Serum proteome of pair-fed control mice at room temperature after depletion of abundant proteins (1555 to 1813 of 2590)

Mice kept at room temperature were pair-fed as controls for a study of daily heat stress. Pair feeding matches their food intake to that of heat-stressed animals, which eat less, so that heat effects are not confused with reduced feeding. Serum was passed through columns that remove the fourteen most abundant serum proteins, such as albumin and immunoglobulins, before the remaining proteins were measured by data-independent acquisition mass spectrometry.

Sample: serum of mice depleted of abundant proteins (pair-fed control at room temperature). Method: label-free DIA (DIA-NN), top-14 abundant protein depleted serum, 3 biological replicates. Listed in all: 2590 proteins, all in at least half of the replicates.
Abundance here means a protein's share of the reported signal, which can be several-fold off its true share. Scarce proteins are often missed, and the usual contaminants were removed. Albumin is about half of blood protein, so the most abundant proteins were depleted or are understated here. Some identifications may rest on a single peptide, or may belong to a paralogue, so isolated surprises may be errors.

Gene name	Name	Amount (ppm)
Psapl1	Proactivator polypeptide-like 1	11
Idh1	Isocitrate dehydrogenase [NADP] cytoplasmic	11
Arhgef2	Rho guanine nucleotide exchange factor 2	11
Mycbp2	E3 ubiquitin-protein ligase MYCBP2	11
Man1a2	Mannosyl-oligosaccharide 1,2-alpha-mannosidase IB	11
Tppp	Tubulin polymerization-promoting protein	11
Smc2	Structural maintenance of chromosomes protein 2	11
Ppp2r5e	Serine/threonine-protein phosphatase 2A 56 kDa regulatory subunit epsilon isoform	11
Dtd1	D-aminoacyl-tRNA deacylase 1	11
Trnt1	CCA tRNA nucleotidyltransferase 1, mitochondrial	11
Rraga	Ras-related GTP-binding protein A	11
Smc4	Structural maintenance of chromosomes protein 4	11
Fgfbp3	Fibroblast growth factor-binding protein 3	11
Ahcyl2/Ahcyl1	Putative adenosylhomocysteinase 3	11
Ntn3	Netrin-3	11
Map1b	Microtubule-associated protein 1B	11
Hdac6	Protein deacetylase HDAC6	11
Ccl25	C-C motif chemokine 25	11
Olfm1	Noelin	11
Obscn	Obscurin	11
Prkcq	Protein kinase C theta type	11
Taok1	Serine/threonine-protein kinase TAO1	11
Ighv1-84	Immunoglobulin heavy variable 1-84	11
Itgam	Integrin alpha-M	11
Rab32	Ras-related protein Rab-32	11
Mink1	Misshapen-like kinase 1	11
Ywhaz	14-3-3 protein zeta/delta	11
Ccdc25	Coiled-coil domain-containing protein 25	11
Fkbp4	Peptidyl-prolyl cis-trans isomerase FKBP4	11
Adam10	Disintegrin and metalloproteinase domain-containing protein 10	11
Rpl35a	Large ribosomal subunit protein eL33	11
Ncf1	Neutrophil cytosol factor 1	11
Herc4	Probable E3 ubiquitin-protein ligase HERC4	10
Armc1	Armadillo repeat-containing protein 1	10
Gal	Galanin peptides	10
Kcmf1	E3 ubiquitin-protein ligase KCMF1	10
Flad1	FAD synthase	10
Anxa2	Annexin A2	10
Srp68	Signal recognition particle subunit SRP68	10
Ston2	Stonin-2	10
Copb2	Coatomer subunit beta'	10
Hdgfl2	Hepatoma-derived growth factor-related protein 2	10
Bpifb4	BPI fold-containing family B member 4	10
Esyt1	Extended synaptotagmin-1	10
Cxcl9	C-X-C motif chemokine 9	10
Atp5po	ATP synthase peripheral stalk subunit OSCP, mitochondrial	10
Gfus	GDP-L-fucose synthase	10
Znf706	Zinc finger protein 706	10
Txlna	Alpha-taxilin	10
Nck1	SH2/SH3 adapter protein Nck1	10
Bnip2	BCL2/adenovirus E1B 19 kDa protein-interacting protein 2	10
Npepps	Puromycin-sensitive aminopeptidase	10
Tmpo	Lamina-associated polypeptide 2, isoforms beta/delta/epsilon/gamma	10
Gstt3	Glutathione S-transferase theta-3	10
Dazap1	DAZ-associated protein 1	10
UPF0450	UPF0450 protein C17orf58 homolog	10
Phax	Phosphorylated adapter RNA export protein	10
Nmt2	Glycylpeptide N-tetradecanoyltransferase 2	10
Vasp	Vasodilator-stimulated phosphoprotein	10
B3GNT2	N-acetyllactosaminide beta-1,3-N-acetylglucosaminyltransferase 2	10
Crispld2	Cysteine-rich secretory protein LCCL domain-containing 2	10
Rps6ka1	Ribosomal protein S6 kinase alpha-1	10
Gmppa	Mannose-1-phosphate guanylyltransferase regulatory subunit alpha	10
Fnbp1l	Formin-binding protein 1-like	10
Eda	Ectodysplasin-A	10
Igkv9-120	Immunoglobulin kappa chain variable 9-120	10
Eif6	Eukaryotic translation initiation factor 6	10
Anxa1	Annexin A1	10
Stub1	E3 ubiquitin-protein ligase CHIP	10
Mras	Ras-related protein M-Ras	9.9
Nt5c	5'(3')-deoxyribonucleotidase, cytosolic type	9.9
Atp6v1a	V-type proton ATPase catalytic subunit A	9.9
Mapt	Microtubule-associated protein tau	9.9
Adamtsl2	ADAMTS-like protein 2	9.9
U2af1l4/U2af1	Splicing factor U2AF 26 kDa subunit	9.9
Wfdc12	WAP four-disulfide core domain protein 12	9.8
Mgat1	Alpha-1,3-mannosyl-glycoprotein 2-beta-N-acetylglucosaminyltransferase	9.8
Dcaf6	DDB1- and CUL4-associated factor 6	9.8
Ptgr2	Prostaglandin reductase 2	9.8
Cyp3a11/Cyp3a41a	Cytochrome P450 3A11	9.8
Zg16	Zymogen granule membrane protein 16	9.8
Aacs	Acetoacetyl-CoA synthetase	9.8
Ywhab	14-3-3 protein beta/alpha	9.7
Arfgef1	Brefeldin A-inhibited guanine nucleotide-exchange protein 1	9.6
Col1a2	Collagen alpha-2(I) chain	9.6
Cops2	COP9 signalosome complex subunit 2	9.6
Dis3l2	DIS3-like exonuclease 2	9.6
Fscn1	Fascin	9.5
Chga	Chromogranin-A	9.5
Map3k2/Map3k3	Mitogen-activated protein kinase kinase kinase 2	9.5
Araf/Braf/Raf1	Serine/threonine-protein kinase A-Raf	9.5
Gnb1	Guanine nucleotide-binding protein G(I)/G(S)/G(T) subunit beta-1	9.5
Prkra	Interferon-inducible double-stranded RNA-dependent protein kinase activator A	9.5
Ppfia2	Liprin-alpha-2	9.5
Enpp7	Ectonucleotide pyrophosphatase/phosphodiesterase family member 7	9.5
Alox12e	Polyunsaturated fatty acid (12S)/(13S)-lipoxygenase, epidermal-type	9.4
Fbxo22	F-box only protein 22	9.4
Ipo4	Importin-4	9.4
Oit3	Oncoprotein-induced transcript 3 protein	9.4
Hk2	Hexokinase-2	9.4
Madd	MAP kinase-activating death domain protein	9.4
Actr3	Actin-related protein 3	9.4
Epn1/Epn3	Epsin-1	9.4
Smarca5	SWI/SNF-related matrix-associated actin-dependent regulator of chromatin subfamily A member 5	9.3
Coro1b	Coronin-1B	9.3
Chid1	Chitinase domain-containing protein 1	9.3
Acin1	Apoptotic chromatin condensation inducer in the nucleus	9.3
Uba6	Ubiquitin-like modifier-activating enzyme 6	9.3
Atp5f1c	ATP synthase F(1) complex subunit gamma, mitochondrial	9.3
Wdr37	WD repeat-containing protein 37	9.3
Ptp4a2/Ptp4a1	Protein tyrosine phosphatase type IVA 2	9.3
Stk39	STE20/SPS1-related proline-alanine-rich protein kinase	9.3
Abr	Active breakpoint cluster region-related protein	9.3
Api5	Apoptosis inhibitor 5	9.3
Galk2	N-acetylgalactosamine kinase	9.3
Shbg	Sex hormone-binding globulin	9.3
Acss2	Acetyl-coenzyme A synthetase, cytoplasmic	9.3
Lrrc57	Leucine-rich repeat-containing protein 57	9.2
Tnfsf12	Tumor necrosis factor ligand superfamily member 12	9.2
Entpd5	Ectonucleoside triphosphate diphosphohydrolase 5	9.2
Psma1	Proteasome subunit alpha type-1	9.2
Eci2	Enoyl-CoA delta isomerase 2	9.2
Glrx3	Glutaredoxin-3	9.2
Dnajc21	DnaJ homolog subfamily C member 21	9.2
Rfk	Riboflavin kinase	9.2
Otulin	Ubiquitin thioesterase otulin	9.1
Dhx29	ATP-dependent RNA helicase DHX29	9.1
Loxl4	Lysyl oxidase homolog 4	9.1
Gne	Bifunctional UDP-N-acetylglucosamine 2-epimerase/N-acetylmannosamine kinase	9.1
Pdlim1	PDZ and LIM domain protein 1	9
Prxl2a	Peroxiredoxin-like 2A	9
Maob	Amine oxidase [flavin-containing] B	9
Thbs4	Thrombospondin-4	9
Dip2a	Disco-interacting protein 2 homolog A	9
Adrm1	Proteasomal ubiquitin receptor ADRM1	9
Phospho1	Phosphoethanolamine/phosphocholine phosphatase	9
Crnkl1	Crooked neck-like protein 1	9
Chordc1	Cysteine and histidine-rich domain-containing protein 1	8.9
Chlsn	Cholesin	8.9
Agfg2	Arf-GAP domain and FG repeat-containing protein 2	8.9
Nucb1	Nucleobindin-1	8.9
Ccar1	Cell division cycle and apoptosis regulator protein 1	8.9
Clec14a	C-type lectin domain family 14 member A	8.9
Vav3	Guanine nucleotide exchange factor VAV3	8.9
Crisp1	Cysteine-rich secretory protein 1	8.8
Cxcl13	C-X-C motif chemokine 13	8.8
Wif1	Wnt inhibitory factor 1	8.8
Oas3	2'-5'-oligoadenylate synthase 3	8.8
Map1a	Microtubule-associated protein 1A	8.8
Trir	Telomerase RNA component interacting RNase	8.7
C1qtnf3	Complement C1q tumor necrosis factor-related protein 3	8.7
Rack1	Small ribosomal subunit protein RACK1	8.7
Pik3r2/Pik3r1	Phosphatidylinositol 3-kinase regulatory subunit beta	8.7
Pafah1b1	Platelet-activating factor acetylhydrolase IB subunit beta	8.6
Ndrg4	Protein NDRG4	8.6
Dhh	Desert hedgehog protein	8.6
Fbn1	Fibrillin-1	8.6
Nat2	Arylamine N-acetyltransferase 2	8.5
Snf8	Vacuolar-sorting protein SNF8	8.5
Tbc1d24	TBC1 domain family member 24	8.5
Bid	BH3-interacting domain death agonist	8.5
Reep5	Receptor expression-enhancing protein 5	8.5
Tnfaip8	Tumor necrosis factor alpha-induced protein 8	8.5
Htt	Huntingtin	8.4
Gbp6/Gbp4	Guanylate-binding protein 6	8.4
Ncapd2	Condensin complex subunit 1	8.4
Frg1	Protein FRG1	8.4
Dchs1	Protocadherin-16	8.3
Tnfaip8l2	Tumor necrosis factor alpha-induced protein 8-like protein 2	8.3
Dcxr	L-xylulose reductase	8.3
Echs1	Enoyl-CoA hydratase, mitochondrial	8.3
Klk14	Kallikrein-14	8.2
Pacs2	Phosphofurin acidic cluster sorting protein 2	8.2
Ugp2	UTP--glucose-1-phosphate uridylyltransferase	8.2
Fra10ac1	Protein FRA10AC1 homolog	8.2
Psma4	Proteasome subunit alpha type-4	8.2
Psat1	Phosphoserine aminotransferase	8.2
Lcp1	Plastin-2	8.2
Pbsn	Probasin	8.1
Arhgdia	Rho GDP-dissociation inhibitor 1	8.1
Slfn1	Schlafen family member 1	8.1
Psma6	Proteasome subunit alpha type-6	8.1
Poglut2	Protein O-glucosyltransferase 2	8.1
Ogfrl1	Opioid growth factor receptor-like protein 1	8.1
Efl1	Elongation factor-like GTPase 1	8
Asap2	Arf-GAP with SH3 domain, ANK repeat and PH domain-containing protein 2	8
Baiap2	BAR/IMD domain-containing adapter protein 2	8
Twf1	Twinfilin-1	8
Rab4a	Ras-related protein Rab-4A	8
St6galnac6	Alpha-N-acetylgalactosaminide alpha-2,6-sialyltransferase 6	8
Brox	BRO1 domain-containing protein BROX	7.9
Gltpd2	Glycolipid transfer protein domain-containing protein 2	7.9
Eps8	Epidermal growth factor receptor kinase substrate 8	7.9
Hspa14	Heat shock 70 kDa protein 14	7.9
Actr2	Actin-related protein 2	7.9
Casp3	Caspase-3	7.9
Vwa5a	von Willebrand factor A domain-containing protein 5A	7.8
Pym1	Partner of Y14 and mago	7.8
Scin	Scinderin	7.8
Sema3b	Semaphorin-3B	7.8
Get3	ATPase GET3	7.8
Tec	Tyrosine-protein kinase Tec	7.8
Txndc9	Thioredoxin domain-containing protein 9	7.8
Actn4/Actn1	Alpha-actinin-4	7.8
Wnt5b	Protein Wnt-5b	7.8
Rbm25	RNA-binding protein 25	7.8
Numb	Protein numb homolog	7.8
Idh3g	Isocitrate dehydrogenase [NAD] subunit gamma 1, mitochondrial	7.8
Inpp4a	Inositol polyphosphate-4-phosphatase type I A	7.8
Igkv12-41	Immunoglobulin kappa chain variable 12-41	7.8
Igf2	Insulin-like growth factor 2	7.8
Aldh4a1	Delta-1-pyrroline-5-carboxylate dehydrogenase, mitochondrial	7.7
Pbld2/Pbld1	Phenazine biosynthesis-like domain-containing protein 2	7.7
Sost	Sclerostin	7.7
Rnasel	2-5A-dependent ribonuclease	7.7
Farsa	Phenylalanine--tRNA ligase alpha subunit	7.7
Samd14	Sterile alpha motif domain-containing protein 14	7.7
Jmy	Junction-mediating and -regulatory protein	7.7
Apip	Methylthioribulose-1-phosphate dehydratase	7.7
Uqcrfs1	Cytochrome b-c1 complex subunit Rieske, mitochondrial	7.6
Tsku	Tsukushi	7.6
Nedd4	E3 ubiquitin-protein ligase NEDD4	7.6
Agt	Angiotensinogen	7.6
Itga11	Integrin alpha-11	7.6
Ckmt1	Creatine kinase U-type, mitochondrial	7.6
Myl3/Myl4	Myosin light chain 3	7.6
Rnf126	E3 ubiquitin-protein ligase RNF126	7.6
Prkab2	5'-AMP-activated protein kinase subunit beta-2	7.6
Plcb1	1-phosphatidylinositol 4,5-bisphosphate phosphodiesterase beta-1	7.6
Trim56	E3 ubiquitin-protein ligase TRIM56	7.6
Arpc2	Actin-related protein 2/3 complex subunit 2	7.6
Pkn1	Serine/threonine-protein kinase N1	7.6
Vcan	Versican core protein	7.6
Vps35l	VPS35 endosomal protein-sorting factor-like	7.5
Clasp2	CLIP-associating protein 2	7.5
Zyx	Zyxin	7.5
Aimp2	Aminoacyl tRNA synthase complex-interacting multifunctional protein 2	7.5
Rcc1	Regulator of chromosome condensation	7.5
Armh3	Armadillo-like helical domain-containing protein 3	7.5
Exoc2	Exocyst complex component 2	7.5
Cdh17	Cadherin-17	7.5
Xpo4	Exportin-4	7.4
Tbc1d9b	TBC1 domain family member 9B	7.4
Eif2ak2	Interferon-induced, double-stranded RNA-activated protein kinase	7.4
Pfas	Phosphoribosylformylglycinamidine synthase	7.4
Acot7	Cytosolic acyl coenzyme A thioester hydrolase	7.4
Fbp1	Fructose-1,6-bisphosphatase 1	7.4
Lpin2	Phosphatidate phosphatase LPIN2	7.3
Crisp3	Cysteine-rich secretory protein 3	7.3
Glt8d1	Glycosyltransferase 8 domain-containing protein 1	7.3
Cfdp1	Craniofacial development protein 1	7.3
Gpcpd1	Glycerophosphocholine phosphodiesterase GPCPD1	7.3
Vps29	Vacuolar protein sorting-associated protein 29	7.3
Relch	RAB11-binding protein RELCH	7.3
Ankfy1	Rabankyrin-5	7.3
Mov10	Putative helicase MOV-10	7.3
Psd3	PH and SEC7 domain-containing protein 3	7.2
Col3a1	Collagen alpha-1(III) chain	7.2
Gclc	Glutamate--cysteine ligase catalytic subunit	7.2